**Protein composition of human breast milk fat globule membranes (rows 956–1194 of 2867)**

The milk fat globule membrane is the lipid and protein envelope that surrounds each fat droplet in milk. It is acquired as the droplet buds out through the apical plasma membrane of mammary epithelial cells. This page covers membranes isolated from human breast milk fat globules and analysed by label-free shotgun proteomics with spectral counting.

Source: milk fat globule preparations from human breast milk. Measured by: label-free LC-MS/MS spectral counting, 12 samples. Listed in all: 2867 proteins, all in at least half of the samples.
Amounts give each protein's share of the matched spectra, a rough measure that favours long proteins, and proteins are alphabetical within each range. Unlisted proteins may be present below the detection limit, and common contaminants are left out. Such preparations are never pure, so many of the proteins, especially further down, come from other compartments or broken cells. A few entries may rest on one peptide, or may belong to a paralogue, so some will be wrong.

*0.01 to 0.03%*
Gene,Accession,Protein name,Annotated in
ACAP2,Q15057,"Arf-GAP with coiled-coil, ANK repeat and PH domain-containing protein 2",cell membrane and endosome membrane
AGRN,O00468,Agrin,secreted and extracellular space
AIDA,Q96BJ3,"Axin interactor, dorsalization-associated protein",
AIMP2,Q13155,Aminoacyl tRNA synthase complex-interacting multifunctional protein 2,cytoplasm and cytosol
ALDH3A2,P51648,Aldehyde dehydrogenase family 3 member A2,microsome membrane and endoplasmic reticulum
ALG1,Q9BT22,Chitobiosyldiphosphodolichol beta-mannosyltransferase,endoplasmic reticulum
ALG9,Q9H6U8,"Alpha-1,2-mannosyltransferase ALG9",endoplasmic reticulum
AP2A2,O94973,AP-2 complex subunit alpha-2,cell membrane and membrane
APOC1,P02654,Apolipoprotein C-I,secreted
ARF5,P84085,ADP-ribosylation factor 5,Golgi and cytoplasm
ARHGAP1,Q07960,Rho GTPase-activating protein 1,cytoplasm
ARRB1,P49407,Beta-arrestin-1,cytoplasm and nucleus
ASCC3,Q8N3C0,Activating signal cointegrator 1 complex subunit 3,nucleus and cytoplasm
ASNA1,ASNA_HUMAN,,
ASPA,P45381,Aspartoacylase,cytoplasm and nucleus
ATP1A1/ATP1A2/ATP1A3,P05023,Sodium/potassium-transporting ATPase subunit alpha-1,cell membrane and basolateral cell membrane
ATP5PO,P48047,"ATP synthase peripheral stalk subunit OSCP, mitochondrial",mitochondrion
ATP6V1G1,O75348,V-type proton ATPase subunit G 1,apical cell membrane
ATP6V1H,Q9UI12,V-type proton ATPase subunit H,cytoplasmic vesicle and clathrin-coated vesicle membrane
AZGP1,P25311,Zinc-alpha-2-glycoprotein,secreted
BCR,P11274,Breakpoint cluster region protein,postsynaptic density and cell projection
BTN3A2,P78410,Butyrophilin subfamily 3 member A2,cell membrane
CAB39,Q9Y376,Calcium-binding protein 39,cytoplasm
CACYBP,Q9HB71,Calcyclin-binding protein,nucleus and cytoplasm
CADPS2,Q86UW7,Calcium-dependent secretion activator 2,cytoplasmic vesicle membrane and synapse
CERS4,Q9HA82,Ceramide synthase 4,endoplasmic reticulum
CHMP5,Q9NZZ3,Charged multivesicular body protein 5,cytoplasm and cytosol
CLIC4,Q9Y696,Chloride intracellular channel protein 4,cytoplasm and cytoskeleton
CLINT1,Q14677,Clathrin interactor 1,cytoplasm and perinuclear region
CLSTN3,Q9BQT9,Calsyntenin-3,postsynaptic cell membrane and endoplasmic reticulum
CNTFR,P26992,Ciliary neurotrophic factor receptor subunit alpha,cell membrane
COPS3,Q9UNS2,COP9 signalosome complex subunit 3,cytoplasm and nucleus
COPS4,Q9BT78,COP9 signalosome complex subunit 4,cytoplasm and nucleus
CPNE1,Q99829,Copine-1,nucleus and cytoplasm
CPTP,Q5TA50,Ceramide-1-phosphate transfer protein,cytoplasm and cytosol
CRIP2,P52943,Cysteine-rich protein 2,
CSF2RA,P15509,Granulocyte-macrophage colony-stimulating factor receptor subunit alpha,cell membrane and secreted
CSNK1G1,Q9HCP0,Casein kinase I isoform gamma-1,cytoplasm
CTNNA1,P35221,Catenin alpha-1,cytoplasm and cytoskeleton
CTSD,P07339,Cathepsin D,lysosome and melanosome
CYB561D2,O14569,Transmembrane reductase CYB561D2,endoplasmic reticulum and cytoplasmic vesicle membrane
CYB5R1,Q9UHQ9,NADH-cytochrome b5 reductase 1,membrane
CYB5R3,P00387,NADH-cytochrome b5 reductase 3,endoplasmic reticulum and mitochondrion
DENND3,A2RUS2,DENN domain-containing protein 3,cytoplasm
DGAT1,O75907,Diacylglycerol O-acyltransferase 1,endoplasmic reticulum
DIAPH1,O60610,Protein diaphanous homolog 1,cell membrane and cell projection
DNAJA2,O60884,DnaJ homolog subfamily A member 2,membrane
DNAJC13,O75165,DnaJ homolog subfamily C member 13,early endosome and early endosome membrane
DOCK1,Q14185,Dedicator of cytokinesis protein 1,cytoplasm and membrane
DPEP1,P16444,Dipeptidase 1,apical cell membrane and cell projection
DYNC1LI1,Q9Y6G9,Cytoplasmic dynein 1 light intermediate chain 1,cytoplasm and chromosome
DYNLL1,P63167,"Dynein light chain 1, cytoplasmic",cytoplasm and cytoskeleton
EEF1E1,O43324,Eukaryotic translation elongation factor 1 epsilon-1,cytoplasm and cytosol
EIF2B5,Q13144,Translation initiation factor eIF2B subunit epsilon,cytoplasm and cytosol
EIF2S2,P20042,Eukaryotic translation initiation factor 2 subunit 2,cytoplasm and cytosol
EMC2,Q15006,ER membrane protein complex subunit 2,endoplasmic reticulum
EMC3,Q9P0I2,ER membrane protein complex subunit 3,endoplasmic reticulum
ERGIC1,Q969X5,Endoplasmic reticulum-Golgi intermediate compartment protein 1,endoplasmic reticulum and Golgi
ERGIC2,Q96RQ1,Endoplasmic reticulum-Golgi intermediate compartment protein 2,endoplasmic reticulum and Golgi
ERLIN1,O75477,Erlin-1,endoplasmic reticulum
EXOC4,Q96A65,Exocyst complex component 4,midbody and midbody ring
F3,P13726,Tissue factor,membrane and secreted
FARSB,Q9NSD9,Phenylalanine--tRNA ligase beta subunit,cytoplasm
FDPS,P14324,Farnesyl pyrophosphate synthase,cytoplasm
FIS1,Q9Y3D6,Mitochondrial fission 1 protein,mitochondrion and peroxisome
FLII,Q13045,Protein flightless-1 homolog,nucleus and cytoplasm
FNDC3A,Q9Y2H6,Fibronectin type-III domain-containing protein 3A,Golgi
FUT3/FUT5/FUT6,P21217,3-galactosyl-N-acetylglucosaminide 4-alpha-L-fucosyltransferase FUT3,Golgi
GBE1,Q04446,"1,4-alpha-glucan-branching enzyme",
GBF1,Q92538,Golgi-specific brefeldin A-resistance guanine nucleotide exchange factor 1,Golgi and endoplasmic reticulum
GCA,P28676,Grancalcin,cytoplasm and cytoplasmic granule membrane
GNPAT,O15228,Dihydroxyacetone phosphate acyltransferase,peroxisome
GPD1,P21695,"Glycerol-3-phosphate dehydrogenase [NAD(+)], cytoplasmic",cytoplasm
GPT,P24298,Alanine aminotransferase 1,cytoplasm
GRK2/GRK3,P25098,Beta-adrenergic receptor kinase 1,cytoplasm and cell membrane
GRK6,P43250,G protein-coupled receptor kinase 6,membrane
GSPT1,P15170,Eukaryotic peptide chain release factor GTP-binding subunit ERF3A,
H4C1,P62805,Histone H4,nucleus and chromosome
HADH,Q16836,"Hydroxyacyl-coenzyme A dehydrogenase, mitochondrial",mitochondrion
HADHB,P55084,"Trifunctional enzyme subunit beta, mitochondrial",mitochondrion and endoplasmic reticulum
HAPLN3,Q96S86,Hyaluronan and proteoglycan link protein 3,secreted and extracellular space
HID1,Q8IV36,Protein HID1,cytoplasm and Golgi
HSD17B10,Q99714,3-hydroxyacyl-CoA dehydrogenase type-2,mitochondrion
HVCN1,Q96D96,Voltage-gated hydrogen channel 1,cell membrane and apical cell membrane
IMPACT,Q9P2X3,Protein IMPACT,cytoplasm
ITGA6,P23229,Integrin alpha-6,cell membrane
JCHAIN,P01591,Immunoglobulin J chain,secreted
KDELR2,P33947,ER lumen protein-retaining receptor 2,endoplasmic reticulum and Golgi
LARP1,Q6PKG0,La-related protein 1,cytoplasm and cytoplasmic granule
LDHA,P00338,L-lactate dehydrogenase A chain,cytoplasm
LNPEP,Q9UIQ6,Leucyl-cystinyl aminopeptidase,cell membrane and secreted
LPGAT1,Q92604,Acyl-CoA:lysophosphatidylglycerol acyltransferase 1,endoplasmic reticulum
LRRC57,Q8N9N7,Leucine-rich repeat-containing protein 57,membrane
LYPLA2,O95372,Acyl-protein thioesterase 2,cytoplasm
MANF,P55145,Mesencephalic astrocyte-derived neurotrophic factor,secreted and endoplasmic reticulum
MAP2K1/MAP2K2,Q02750,Dual specificity mitogen-activated protein kinase kinase 1,cytoplasm and cytoskeleton
MAPK1,P28482,Mitogen-activated protein kinase 1,cytoplasm and cytoskeleton
MAPK3,P27361,Mitogen-activated protein kinase 3,cytoplasm and nucleus
METAP1,P53582,Methionine aminopeptidase 1,cytoplasm
MGST2,Q99735,Microsomal glutathione S-transferase 2,endoplasmic reticulum and microsome membrane
MIF,P14174,Macrophage migration inhibitory factor,secreted and cytoplasm
MTOR,P42345,Serine/threonine-protein kinase mTOR,lysosome and endoplasmic reticulum
MVK,Q03426,Mevalonate kinase,cytoplasm and peroxisome
MYH14,Q7Z406,Myosin-14,
NAPRT,Q6XQN6,Nicotinate phosphoribosyltransferase,cytoplasm and cytosol
NARS1,O43776,"Asparagine--tRNA ligase, cytoplasmic",cytoplasm
NCK1/NCK2,P16333,SH2/SH3 adapter protein NCK1,cytoplasm and endoplasmic reticulum
NDUFA9,Q16795,"NADH dehydrogenase [ubiquinone] 1 alpha subcomplex subunit 9, mitochondrial",mitochondrion
NDUFS1,P28331,"NADH-ubiquinone oxidoreductase 75 kDa subunit, mitochondrial",mitochondrion
NEK7,Q8TDX7,Serine/threonine-protein kinase Nek7,nucleus and cytoplasm
NMT1,P30419,Glycylpeptide N-tetradecanoyltransferase 1,cytoplasm and cytosol
NUS1,Q96E22,Dehydrodolichyl diphosphate synthase complex subunit NUS1,endoplasmic reticulum
OPLAH,O14841,5-oxoprolinase,cytoplasm and cytosol
ORAI1,CRCM1_HUMAN,Calcium release-activated calcium channel protein 1,
OS9,Q13438,Protein OS-9,endoplasmic reticulum
OSBPL8,Q9BZF1,Oxysterol-binding protein-related protein 8,endoplasmic reticulum and nucleus
PAFAH1B1,P43034,Platelet-activating factor acetylhydrolase IB subunit beta,cytoplasm and cytoskeleton
PAFAH1B2,P68402,Platelet-activating factor acetylhydrolase IB subunit alpha2,cytoplasm
PAFAH1B3,Q15102,Platelet-activating factor acetylhydrolase IB subunit alpha1,cytoplasm
PAICS,P22234,Bifunctional phosphoribosylaminoimidazole carboxylase/phosphoribosylaminoimidazole succinocarboxamide synthetase,
PBXIP1,Q96AQ6,Pre-B-cell leukemia transcription factor-interacting protein 1,cytoplasm and cytoskeleton
PCBP2,Q15366,Poly(rC)-binding protein 2,nucleus and cytoplasm
PCCA,P05165,"Propionyl-CoA carboxylase alpha chain, mitochondrial",mitochondrion
PCDHB4,Q9Y5E5,Protocadherin beta-4,cell membrane
PDCD6,O75340,Programmed cell death protein 6,endoplasmic reticulum and cytoplasmic vesicle
PEA15,Q15121,Astrocytic phosphoprotein PEA-15,cytoplasm
PGLS,O95336,6-phosphogluconolactonase,cytoplasm
PGS1,Q32NB8,"CDP-diacylglycerol--glycerol-3-phosphate 3-phosphatidyltransferase, mitochondrial",mitochondrion
PIGS,Q96S52,GPI-anchor transamidase component PIGS,endoplasmic reticulum
PIP5K1C,O60331,Phosphatidylinositol 4-phosphate 5-kinase type-1 gamma,cell membrane and endomembrane system
PLPBP,O94903,Pyridoxal phosphate homeostasis protein,
PNPLA6,Q8IY17,Patatin-like phospholipase domain-containing protein 6,endoplasmic reticulum
PRDX3,P30048,"Thioredoxin-dependent peroxide reductase, mitochondrial",mitochondrion and cytoplasm
PRKACB,P22694,cAMP-dependent protein kinase catalytic subunit beta,cytoplasm and cell membrane
PRKAR2A,P13861,cAMP-dependent protein kinase type II-alpha regulatory subunit,cytoplasm and cell membrane
PRKCE,Q02156,Protein kinase C epsilon type,cytoplasm and cytoskeleton
PROM2,Q8N271,Prominin-2,apical cell membrane and basolateral cell membrane
PSMA6,P60900,Proteasome subunit alpha type-6,cytoplasm and nucleus
PSMA7,O14818,Proteasome subunit alpha type-7,cytoplasm and nucleus
PSMD10,O75832,26S proteasome non-ATPase regulatory subunit 10,cytoplasm and nucleus
PSMD4,P55036,26S proteasome non-ATPase regulatory subunit 4,
PSME2,Q9UL46,Proteasome activator complex subunit 2,
PTDSS1,P48651,Phosphatidylserine synthase 1,endoplasmic reticulum
PTGR1,Q14914,Prostaglandin reductase 1,cytoplasm
PTHLH,P12272,Parathyroid hormone-related protein,secreted and cytoplasm
PTP4A2,Q12974,Protein tyrosine phosphatase type IVA 2,cell membrane and early endosome
PTPRF,P10586,Receptor-type tyrosine-protein phosphatase F,membrane
PTRH2,Q9Y3E5,"Peptidyl-tRNA hydrolase 2, mitochondrial",mitochondrion
PXMP2,Q9NR77,Peroxisomal membrane protein 2,peroxisome
PXMP4,Q9Y6I8,Peroxisomal membrane protein 4,peroxisome
QSOX1,O00391,Sulfhydryl oxidase 1,Golgi and secreted
RAB11B,Q15907,Ras-related protein Rab-11B,recycling endosome membrane and cytoplasmic vesicle
RAB15,P59190,Ras-related protein Rab-15,cell membrane
RAB17,Q9H0T7,Ras-related protein Rab-17,recycling endosome membrane and melanosome
RAB27A,P51159,Ras-related protein Rab-27A,membrane and melanosome
RAB29,O14966,Ras-related protein Rab-7L1,cell membrane and cytoplasm
RAN,P62826,GTP-binding nuclear protein Ran,nucleus and cytoplasm
RAP1B,P61224,Ras-related protein Rap-1b,cell membrane and cytoplasm
RAP2B,P61225,Ras-related protein Rap-2b,recycling endosome membrane
RAP2C,Q9Y3L5,Ras-related protein Rap-2c,cytoplasm and recycling endosome membrane
RASA2,Q15283,Ras GTPase-activating protein 2,cytoplasm and perinuclear region
RCN2,Q14257,Reticulocalbin-2,endoplasmic reticulum
RDH10,Q8IZV5,Retinol dehydrogenase 10,microsome membrane and endoplasmic reticulum
RDX,P35241,Radixin,cell membrane and cytoplasm
RER1,O15258,Protein RER1,Golgi
RETSAT,Q6NUM9,"All-trans-retinol 13,14-reductase",endoplasmic reticulum
RPL13,P26373,Large ribosomal subunit protein eL13,cytoplasm
RPL21,P46778,Large ribosomal subunit protein eL21,cytoplasm and cytosol
RPL30,P62888,Large ribosomal subunit protein eL30,cytoplasm
RPL36,Q9Y3U8,Large ribosomal subunit protein eL36,cytoplasm and cytosol
RPLP1,P05386,Large ribosomal subunit protein P1,
RPS10,P46783,Small ribosomal subunit protein eS10,cytoplasm and nucleus
RPS14,P62263,Small ribosomal subunit protein uS11,cytoplasm and nucleus
RPS20,P60866,Small ribosomal subunit protein uS10,cytoplasm
RTCA,O00442,RNA 3'-terminal phosphate cyclase,nucleus and nucleoplasm
RUVBL2,Q9Y230,RuvB-like 2,nucleus and nucleoplasm
S100A9,P06702,Protein S100-A9,secreted and cytoplasm
SARS1,P49591,"Serine--tRNA ligase, cytoplasmic",cytoplasm and nucleus
SDHA,P31040,"Succinate dehydrogenase [ubiquinone] flavoprotein subunit, mitochondrial",mitochondrion
SEC13,P55735,Protein SEC13 homolog,cytoplasmic vesicle and copii-coated vesicle membrane
SEC14L2,O76054,SEC14-like protein 2,cytoplasm and nucleus
SELENOM,Q8WWX9,Selenoprotein M,cytoplasm and perinuclear region
SHTN1,A0MZ66,Shootin-1,perikaryon and cell projection
SIRT2,Q8IXJ6,NAD-dependent protein deacetylase sirtuin-2,nucleus and cytoplasm
SLC11A2,P49281,Natural resistance-associated macrophage protein 2,early endosome membrane and apical cell membrane
SLC1A3,P43003,Excitatory amino acid transporter 1,cell membrane
SLC46A1,Q96NT5,Proton-coupled folate transporter,cell membrane and apical cell membrane
SNAP47,Q5SQN1,Synaptosomal-associated protein 47,endomembrane system and cytoplasm
SNX1,Q13596,Sorting nexin-1,endosome membrane and Golgi
SOD1,P00441,Superoxide dismutase [Cu-Zn],cytoplasm and nucleus
SOD2,P04179,"Superoxide dismutase [Mn], mitochondrial",mitochondrion
SPCS1,Q9Y6A9,Signal peptidase complex subunit 1,endoplasmic reticulum
SPPL2A,Q8TCT8,Signal peptide peptidase-like 2A,late endosome membrane and lysosome
SPTLC1,O15269,Serine palmitoyltransferase 1,endoplasmic reticulum
SPTLC2,O15270,Serine palmitoyltransferase 2,endoplasmic reticulum
SQLE,Q14534,Squalene monooxygenase,microsome membrane and endoplasmic reticulum
SSH3,Q8TE77,Protein phosphatase Slingshot homolog 3,cytoplasm and cytoskeleton
STAT5B,P51692,Signal transducer and activator of transcription 5B,cytoplasm and nucleus
STK38,Q15208,Serine/threonine-protein kinase 38,nucleus and cytoplasm
STX5,Q13190,Syntaxin-5,endoplasmic reticulum and Golgi
SYAP1,Q96A49,Synapse-associated protein 1,cytoplasm and perinuclear region
TAP1,Q03518,Antigen peptide transporter 1,endoplasmic reticulum
TBC1D4,O60343,TBC1 domain family member 4,cytoplasm
TCIRG1,Q13488,V-type proton ATPase 116 kDa subunit a 3,membrane
TGM2,P21980,Protein-glutamine gamma-glutamyltransferase 2,cytoplasm and cytosol
TJP2,Q9UDY2,Tight junction protein 2,cell junction and adherens junction
TLR1,Q15399,Toll-like receptor 1,cell membrane and cytoplasmic vesicle
TLR5,O60602,Toll-like receptor 5,cell membrane
TMCO1,Q9UM00,Calcium load-activated calcium channel,endoplasmic reticulum and Golgi
TMED4,Q7Z7H5,Transmembrane emp24 domain-containing protein 4,endoplasmic reticulum
TMEM125,Q96AQ2,Transmembrane protein 125,membrane
TMEM135,Q86UB9,Transmembrane protein 135,mitochondrion and peroxisome
TMEM214,Q6NUQ4,Transmembrane protein 214,endoplasmic reticulum
TMEM33,P57088,Transmembrane protein 33,endoplasmic reticulum and melanosome
TMEM63A,CSCL1_HUMAN,CSC1-like protein 1,
TMOD3,Q9NYL9,Tropomodulin-3,cytoplasm and cytoskeleton
TNFAIP8L2,Q6P589,Tumor necrosis factor alpha-induced protein 8-like protein 2,cytoplasm and nucleus
TOR1AIP2,Q8NFQ8,Torsin-1A-interacting protein 2,endoplasmic reticulum and nucleus
TPD52,P55327,Tumor protein D52,
TPRG1L,Q5T0D9,Tumor protein p63-regulated gene 1-like protein,cytoplasmic vesicle and secretory vesicle
TRIM4,Q9C037,E3 ubiquitin-protein ligase TRIM4,cytoplasm
TSNAX,Q99598,Translin-associated protein X,cytoplasm and perinuclear region
TUBB4A,P04350,Tubulin beta-4A chain,cytoplasm and cytoskeleton
TWF1,Q12792,Twinfilin-1,cytoplasm and cytoskeleton
TXN,P10599,Thioredoxin,nucleus and cytoplasm
TXNDC17,Q9BRA2,Thioredoxin domain-containing protein 17,cytoplasm
TXNL1,O43396,Thioredoxin-like protein 1,cytoplasm and nucleus
UBE3B,Q7Z3V4,Ubiquitin-protein ligase E3B,postsynaptic density
UBE4A,Q14139,Ubiquitin conjugation factor E4 A,cytoplasm
UBQLN1,Q9UMX0,Ubiquilin-1,cytoplasm and nucleus
USO1,O60763,General vesicular transport factor p115,cytoplasm and cytosol
USP14,P54578,Ubiquitin carboxyl-terminal hydrolase 14,cytoplasm and cell membrane
USP15,Q9Y4E8,Ubiquitin carboxyl-terminal hydrolase 15,cytoplasm and nucleus
VASP,P50552,Vasodilator-stimulated phosphoprotein,cytoplasm and cytoskeleton
VPS28,Q9UK41,Vacuolar protein sorting-associated protein 28 homolog,cell membrane and late endosome membrane
VPS4A,Q9UN37,Vacuolar protein sorting-associated protein 4A,late endosome membrane and midbody
VPS4B,O75351,Vacuolar protein sorting-associated protein 4B,late endosome membrane
YBX1,P67809,Y-box-binding protein 1,cytoplasm and nucleus
ZNRF2,Q8NHG8,E3 ubiquitin-protein ligase ZNRF2,endosome membrane and lysosome